Arabidopsis thaliana ATSEC23F (Protein transport protein SEC23)

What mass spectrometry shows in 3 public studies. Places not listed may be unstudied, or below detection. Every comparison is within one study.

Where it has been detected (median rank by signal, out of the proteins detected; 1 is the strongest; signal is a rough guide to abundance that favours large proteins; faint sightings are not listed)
mature pollen  #1700 of 3700 (1 study)
whole plant  #6900 of 10000 (1 study)

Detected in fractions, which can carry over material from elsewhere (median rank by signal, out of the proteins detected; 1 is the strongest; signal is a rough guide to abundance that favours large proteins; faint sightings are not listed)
seed, polysomes  #1600 of 6400 (1 study)